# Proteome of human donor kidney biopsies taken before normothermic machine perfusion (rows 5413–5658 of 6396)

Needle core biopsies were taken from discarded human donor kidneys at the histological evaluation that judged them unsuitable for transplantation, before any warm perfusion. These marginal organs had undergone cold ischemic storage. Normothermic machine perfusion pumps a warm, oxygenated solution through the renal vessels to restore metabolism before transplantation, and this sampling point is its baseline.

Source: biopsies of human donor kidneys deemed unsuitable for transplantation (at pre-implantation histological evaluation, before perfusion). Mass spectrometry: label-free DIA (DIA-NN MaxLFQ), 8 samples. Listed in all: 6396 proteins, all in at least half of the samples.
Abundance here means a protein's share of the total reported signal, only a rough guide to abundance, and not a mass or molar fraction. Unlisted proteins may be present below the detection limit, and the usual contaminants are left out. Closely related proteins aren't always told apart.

rank,symbol,protein,abundance (ppm),found_in
5413,GMEB1,Glucocorticoid modulatory element-binding protein 1,9.7,8/8
5414,FKBP7,Peptidyl-prolyl cis-trans isomerase FKBP7,9.7,8/8
5415,JAGN1,Protein jagunal homolog 1,9.7,8/8
5416,LAMB3,Laminin subunit beta-3,9.7,8/8
5417,PIGO,"GPI ethanolamine phosphate transferase 3, catalytic subunit",9.7,8/8
5418,SASH1,SAM and SH3 domain-containing protein 1,9.7,8/8
5419,DHDDS,Dehydrodolichyl diphosphate synthase complex subunit DHDDS,9.7,8/8
5420,LIG4,DNA ligase 4,9.6,8/8
5421,RAB11FIP4,Rab11 family-interacting protein 4,9.6,8/8
5422,PREX1,"Phosphatidylinositol 3,4,5-trisphosphate-dependent Rac exchanger 1 protein",9.6,8/8
5423,INTS7,Integrator complex subunit 7,9.6,8/8
5424,ZC3HAV1L,Zinc finger CCCH-type antiviral protein 1-like,9.6,8/8
5425,GPX2,Glutathione peroxidase 2,9.6,7/8
5426,FAT1,Protocadherin Fat 1,9.6,8/8
5427,COL6A6,Collagen alpha-6(VI) chain,9.6,8/8
5428,SMG6,Telomerase-binding protein EST1A,9.6,8/8
5429,TTF2,Transcription termination factor 2,9.6,7/8
5430,SIDT2,SID1 transmembrane family member 2,9.6,8/8
5431,CRTC1,CREB-regulated transcription coactivator 1,9.6,8/8
5432,PREPL,Prolyl endopeptidase-like,9.6,8/8
5433,DDX51,ATP-dependent RNA helicase DDX51,9.6,8/8
5434,LGALS4,Galectin-4,9.5,8/8
5435,ZMYM2,Zinc finger MYM-type protein 2,9.5,8/8
5436,RBSN,Rabenosyn-5,9.5,8/8
5437,APC,Adenomatous polyposis coli protein,9.5,8/8
5438,RPUSD2,Pseudouridylate synthase RPUSD2,9.5,8/8
5439,CNPY4,Protein canopy homolog 4,9.5,8/8
5440,ESPN,Espin,9.5,7/8
5441,SMYD3,Histone-lysine N-methyltransferase SMYD3,9.5,8/8
5442,MAP2K5,Dual specificity mitogen-activated protein kinase kinase 5,9.5,8/8
5443,DENND3,DENN domain-containing protein 3,9.5,8/8
5444,RNGTT,mRNA-capping enzyme,9.5,8/8
5445,KALRN,Kalirin,9.5,7/8
5446,SH3BP5,SH3 domain-binding protein 5,9.5,8/8
5447,WHR1,Winged helix repair factor 1,9.5,8/8
5448,DLC1,Rho GTPase-activating protein 7,9.5,8/8
5449,SRXN1,Sulfiredoxin-1,9.5,7/8
5450,PLSCR1,Phospholipid scramblase 1,9.5,7/8
5451,MT-CYB,Cytochrome b,9.5,6/8
5452,CSNK1G2,Casein kinase I isoform gamma-2,9.4,8/8
5453,PHF14,PHD finger protein 14,9.4,8/8
5454,GCC1,GRIP and coiled-coil domain-containing protein 1,9.4,8/8
5455,TCAF2,TRPM8 channel-associated factor 2,9.4,8/8
5456,FHIP2B,FHF complex subunit HOOK-interacting protein 2B,9.4,8/8
5457,NOSTRIN,Nostrin,9.4,8/8
5458,MYO10,Unconventional myosin-X,9.4,8/8
5459,NAPB,Beta-soluble NSF attachment protein,9.4,8/8
5460,TTC27,Tetratricopeptide repeat protein 27,9.4,8/8
5461,SLFN11,Schlafen family member 11,9.4,8/8
5462,EVI5,Ecotropic viral integration site 5 protein homolog,9.4,8/8
5463,PLA2G2A,"Phospholipase A2, membrane associated",9.4,7/8
5464,RRP9,U3 small nucleolar RNA-interacting protein 2,9.4,8/8
5465,POP1,Ribonucleases P/MRP protein subunit POP1,9.4,8/8
5466,CASP10,Caspase-10,9.4,8/8
5467,UTP6,U3 small nucleolar RNA-associated protein 6 homolog,9.3,8/8
5468,C11orf52,Uncharacterized protein C11orf52,9.3,8/8
5469,ANP32A,Acidic leucine-rich nuclear phosphoprotein 32 family member A,9.3,6/8
5470,ELN,Elastin,9.3,8/8
5471,IFT81,Intraflagellar transport protein 81 homolog,9.3,8/8
5472,DNAJC21,DnaJ homolog subfamily C member 21,9.3,8/8
5473,HYAL1,Hyaluronidase-1,9.3,8/8
5474,ANGPTL6,Angiopoietin-related protein 6,9.3,8/8
5475,MYO1F,Unconventional myosin-If,9.3,8/8
5476,SMYD5,Protein-lysine N-trimethyltransferase SMYD5,9.3,8/8
5477,DVL1,Segment polarity protein dishevelled homolog DVL-1,9.3,8/8
5478,CLEC14A,C-type lectin domain family 14 member A,9.3,8/8
5479,PDZK1IP1,PDZK1-interacting protein 1,9.3,8/8
5480,MTERF4,"Transcription termination factor 4, mitochondrial",9.3,8/8
5481,DEF8,Differentially expressed in FDCP 8 homolog,9.2,8/8
5482,HERC1,Probable E3 ubiquitin-protein ligase HERC1,9.2,8/8
5483,MPPE1,Metallophosphoesterase 1,9.2,8/8
5484,CDC27,Cell division cycle protein 27 homolog,9.2,8/8
5485,USP32,Ubiquitin carboxyl-terminal hydrolase 32,9.2,8/8
5486,ATPAF1,ATP synthase mitochondrial F1 complex assembly factor 1,9.2,8/8
5487,ZFP36L1,mRNA decay activator protein ZFP36L1,9.2,8/8
5488,TMEM59,Transmembrane protein 59,9.2,8/8
5489,PHF3,PHD finger protein 3,9.2,8/8
5490,IRF2BP1,Interferon regulatory factor 2-binding protein 1,9.1,8/8
5491,IMPDH1,Inosine-5'-monophosphate dehydrogenase 1,9.1,8/8
5492,SMC6,Structural maintenance of chromosomes protein 6,9.1,8/8
5493,ATP6AP2,Renin receptor,9.1,6/8
5494,CASR,Extracellular calcium-sensing receptor,9.1,8/8
5495,NOP14,Nucleolar protein 14,9.1,8/8
5496,GNL2,Nucleolar GTP-binding protein 2,9.1,8/8
5497,CIAPIN1,Anamorsin,9.1,5/8
5498,GRIP1,Glutamate receptor-interacting protein 1,9.1,8/8
5499,EI24,Etoposide-induced protein 2.4 homolog,9,8/8
5500,PPIG,Peptidyl-prolyl cis-trans isomerase G,9,8/8
5501,SLC47A2,Multidrug and toxin extrusion protein 2,9,8/8
5502,MRPS30,Large ribosomal subunit protein mL65,9,8/8
5503,ALKBH5,RNA demethylase ALKBH5,9,8/8
5504,GNPAT,Dihydroxyacetone phosphate acyltransferase,9,8/8
5505,PLD1,Phospholipase D1,9,8/8
5506,SGTB,Small glutamine-rich tetratricopeptide repeat-containing protein beta,9,8/8
5507,KIAA0930,Uncharacterized protein KIAA0930,9,8/8
5508,NSUN5,28S rRNA (cytosine-C(5))-methyltransferase,9,8/8
5509,CDKN2AIP,CDKN2A-interacting protein,9,8/8
5510,TCEAL4,Transcription elongation factor A protein-like 4,8.9,8/8
5511,ETV6,Transcription factor ETV6,8.9,8/8
5512,B4GALNT3,"Beta-1,4-N-acetylgalactosaminyltransferase 3",8.9,8/8
5513,CCDC88C,Protein Daple,8.9,8/8
5514,MAPK8,Mitogen-activated protein kinase 8,8.9,8/8
5515,ERC2,ERC protein 2,8.9,7/8
5516,DOP1B,Protein DOP1B,8.9,8/8
5517,PDCL3,Phosducin-like protein 3,8.9,8/8
5518,EIF2D,Eukaryotic translation initiation factor 2D,8.9,8/8
5519,ABO,Histo-blood group ABO system transferase,8.9,4/8
5520,ARSF,Arylsulfatase F,8.9,7/8
5521,SLC15A4,Solute carrier family 15 member 4,8.9,7/8
5522,SLC25A14,Brain mitochondrial carrier protein 1,8.8,8/8
5523,TGFBR2,TGF-beta receptor type-2,8.8,6/8
5524,PID1,"PTB-containing, cubilin and LRP1-interacting protein",8.8,8/8
5525,SNX13,Sorting nexin-13,8.8,8/8
5526,TOP3B,DNA topoisomerase 3-beta-1,8.8,8/8
5527,CLK3,Dual specificity protein kinase CLK3,8.8,8/8
5528,SHROOM2,Protein Shroom2,8.8,8/8
5529,TJAP1,Tight junction-associated protein 1,8.8,8/8
5530,CRYBB3,Beta-crystallin B3,8.8,7/8
5531,DSC2,Desmocollin-2,8.7,8/8
5532,TMCO4,Transmembrane and coiled-coil domain-containing protein 4,8.7,8/8
5533,PPHLN1,Periphilin-1,8.7,8/8
5534,SETMAR,Histone-lysine N-methyltransferase SETMAR,8.7,8/8
5535,VAV1,Proto-oncogene vav,8.7,8/8
5536,BORCS5,BLOC-1-related complex subunit 5,8.7,8/8
5537,CHMP2B,Charged multivesicular body protein 2b,8.7,7/8
5538,S100A16,Protein S100-A16,8.7,8/8
5539,CRLF3,Cytokine receptor-like factor 3,8.7,8/8
5540,ELP4,Elongator complex protein 4,8.7,8/8
5541,IBTK,Inhibitor of Bruton tyrosine kinase,8.7,8/8
5542,NUDT18,8-oxo-dGDP phosphatase NUDT18,8.7,7/8
5543,PAPPA2,Pappalysin-2,8.7,7/8
5544,METAP1,Methionine aminopeptidase 1,8.7,8/8
5545,PRR5,Proline-rich protein 5,8.7,8/8
5546,DNAJC25,DnaJ homolog subfamily C member 25,8.6,8/8
5547,MTSS1,Protein MTSS 1,8.6,8/8
5548,ITPR3,"Inositol 1,4,5-trisphosphate-gated calcium channel ITPR3",8.6,8/8
5549,TFCP2,Alpha-globin transcription factor CP2,8.6,8/8
5550,CLEC16A,Protein CLEC16A,8.6,8/8
5551,TAF7,Transcription initiation factor TFIID subunit 7,8.6,8/8
5552,NEK1,Serine/threonine-protein kinase Nek1,8.6,8/8
5553,LIPE,Hormone-sensitive lipase,8.6,8/8
5554,KLHDC4,Kelch domain-containing protein 4,8.5,8/8
5555,FRZB,Secreted frizzled-related protein 3,8.5,8/8
5556,PCOLCE,Procollagen C-endopeptidase enhancer 1,8.5,8/8
5557,TLR2,Toll-like receptor 2,8.5,8/8
5558,SLAIN2,SLAIN motif-containing protein 2,8.5,8/8
5559,ARHGEF10,Rho guanine nucleotide exchange factor 10,8.5,8/8
5560,POGK,Pogo transposable element with KRAB domain,8.5,8/8
5561,LRRK2,Leucine-rich repeat serine/threonine-protein kinase 2,8.5,8/8
5562,METTL16,RNA N(6)-adenosine-methyltransferase METTL16,8.5,8/8
5563,CORO2A,Coronin-2A,8.5,8/8
5564,NUDCD2,NudC domain-containing protein 2,8.5,8/8
5565,GTF2E1,General transcription factor IIE subunit 1,8.4,8/8
5566,FBXO9,F-box only protein 9,8.4,8/8
5567,THG1L,Probable tRNA(His) guanylyltransferase,8.4,8/8
5568,MEIS1,Homeobox protein Meis1,8.4,8/8
5569,GNL3L,Guanine nucleotide-binding protein-like 3-like protein,8.4,8/8
5570,SFSWAP,"Splicing factor, suppressor of white-apricot homolog",8.4,8/8
5571,EPHB4,Ephrin type-B receptor 4,8.4,8/8
5572,SORCS2,VPS10 domain-containing receptor SorCS2,8.4,8/8
5573,LPGAT1,Acyl-CoA:lysophosphatidylglycerol acyltransferase 1,8.4,8/8
5574,SLC6A6,Sodium- and chloride-dependent taurine transporter,8.4,7/8
5575,DBR1,Lariat debranching enzyme,8.4,8/8
5576,EXTL2,Exostosin-like 2,8.4,8/8
5577,LARP4B,La-related protein 4B,8.4,8/8
5578,CGGBP1,CGG triplet repeat-binding protein 1,8.4,8/8
5579,TMT1B,Thiol S-methyltransferase TMT1B,8.4,7/8
5580,JMJD6,Bifunctional arginine demethylase and lysyl-hydroxylase JMJD6,8.4,8/8
5581,MTRR,Methionine synthase reductase,8.4,8/8
5582,PNPLA4,Patatin-like phospholipase domain-containing protein 4,8.3,5/8
5583,GID8,Glucose-induced degradation protein 8 homolog,8.3,5/8
5584,TRMT1,tRNA (guanine(26)-N(2))-dimethyltransferase,8.3,8/8
5585,TUBGCP6,Gamma-tubulin complex component 6,8.3,8/8
5586,ERCC2,General transcription and DNA repair factor IIH helicase subunit XPD,8.3,8/8
5587,STK39,STE20/SPS1-related proline-alanine-rich protein kinase,8.3,8/8
5588,WWC1,Protein KIBRA,8.3,8/8
5589,USP33,Ubiquitin carboxyl-terminal hydrolase 33,8.3,8/8
5590,TNRC6B,Trinucleotide repeat-containing gene 6B protein,8.3,8/8
5591,RBM15B,Putative RNA-binding protein 15B,8.3,8/8
5592,CDCP1,CUB domain-containing protein 1,8.3,8/8
5593,TBC1D20,TBC1 domain family member 20,8.3,8/8
5594,MTO1,"5-taurinomethyluridine-[tRNA] synthase subunit MTO1, mitochondrial",8.3,8/8
5595,SF3B6,Splicing factor 3B subunit 6,8.2,8/8
5596,S100A11,Protein S100-A11,8.2,4/8
5597,MYCT1,Myc target protein 1,8.2,8/8
5598,CIT,Citron Rho-interacting kinase,8.2,7/8
5599,SERPINI1,Neuroserpin,8.2,8/8
5600,USP48,Ubiquitin carboxyl-terminal hydrolase 48,8.2,8/8
5601,REN,Renin,8.2,7/8
5602,ILDR2,Immunoglobulin-like domain-containing receptor 2,8.2,7/8
5603,MGAT5,"Alpha-1,6-mannosylglycoprotein 6-beta-N-acetylglucosaminyltransferase A",8.2,8/8
5604,GUCY1A1,Guanylate cyclase soluble subunit alpha-1,8.2,8/8
5605,SRPX2,Sushi repeat-containing protein SRPX2,8.2,8/8
5606,MOCS2,Molybdopterin synthase catalytic subunit,8.2,8/8
5607,BRMS1L,Breast cancer metastasis-suppressor 1-like protein,8.2,8/8
5608,OMA1,"Metalloendopeptidase OMA1, mitochondrial",8.2,8/8
5609,KIAA2013,Uncharacterized protein KIAA2013,8.2,8/8
5610,UBE2J2,Ubiquitin-conjugating enzyme E2 J2,8.1,8/8
5611,CHST13,Carbohydrate sulfotransferase 13,8.1,8/8
5612,CCN1,CCN family member 1,8.1,8/8
5613,SERPINA6,Corticosteroid-binding globulin,8.1,8/8
5614,MCM6,DNA replication licensing factor MCM6,8.1,8/8
5615,TBC1D14,TBC1 domain family member 14,8.1,8/8
5616,MED14,Mediator of RNA polymerase II transcription subunit 14,8.1,8/8
5617,TMCC3,Transmembrane and coiled-coil domain protein 3,8.1,8/8
5618,CAND2,Cullin-associated NEDD8-dissociated protein 2,8.1,8/8
5619,ADAP2,Arf-GAP with dual PH domain-containing protein 2,8.1,8/8
5620,SLC5A8,Sodium-coupled monocarboxylate transporter 1,8.1,8/8
5621,RNF14,E3 ubiquitin-protein ligase RNF14,8.1,8/8
5622,SLC38A7,Sodium-coupled neutral amino acid transporter 7,8.1,8/8
5623,FBXO42,F-box only protein 42,8.1,8/8
5624,CELSR2,Cadherin EGF LAG seven-pass G-type receptor 2,8.1,4/8
5625,ABCC1,Multidrug resistance-associated protein 1,8.1,8/8
5626,ABCG2,Broad substrate specificity ATP-binding cassette transporter ABCG2,8.1,7/8
5627,PHF2,Lysine-specific demethylase PHF2,8.1,8/8
5628,DCUN1D5,DCN1-like protein 5,8,6/8
5629,RBL2,Retinoblastoma-like protein 2,8,8/8
5630,FPGS,"Folylpolyglutamate synthase, mitochondrial",8,8/8
5631,SDCBP,Syntenin-1,8,8/8
5632,RASAL2,Ras GTPase-activating protein nGAP,8,8/8
5633,UFD1,Ubiquitin recognition factor in ER-associated degradation protein 1,8,5/8
5634,TRIM32,E3 ubiquitin-protein ligase TRIM32,8,8/8
5635,CBR3,Carbonyl reductase [NADPH] 3,8,8/8
5636,POLR1A,DNA-directed RNA polymerase I subunit RPA1,8,8/8
5637,AAMP,Angio-associated migratory cell protein,8,8/8
5638,FYTTD1,UAP56-interacting factor,8,7/8
5639,SLC9A6,Sodium/hydrogen exchanger 6,8,8/8
5640,LZTS2,Leucine zipper putative tumor suppressor 2,7.9,8/8
5641,BRD7,Bromodomain-containing protein 7,7.9,8/8
5642,SEMA3B,Semaphorin-3B,7.9,8/8
5643,RIT1,GTP-binding protein Rit1,7.9,7/8
5644,SRRM1,Serine/arginine repetitive matrix protein 1,7.9,8/8
5645,UBE3B,Ubiquitin-protein ligase E3B,7.9,8/8
5646,ZNF346,Zinc finger protein 346,7.9,8/8
5647,COPE,Coatomer subunit epsilon,7.9,8/8
5648,RNPC3,RNA-binding region-containing protein 3,7.9,8/8
5649,SPAST,Spastin,7.9,8/8
5650,NCOA2,Nuclear receptor coactivator 2,7.9,8/8
5651,SCRN3,Secernin-3,7.9,7/8
5652,DCK,Deoxycytidine kinase,7.8,8/8
5653,GGT7,Glutathione hydrolase 7,7.8,8/8
5654,PPP1R37,Protein phosphatase 1 regulatory subunit 37,7.8,8/8
5655,TRIM8,E3 ubiquitin-protein ligase TRIM8,7.8,8/8
5656,INTS9,Integrator complex subunit 9,7.8,7/8
5657,GJA5,Gap junction alpha-5 protein,7.8,8/8
5658,TNIP1,TNFAIP3-interacting protein 1,7.8,8/8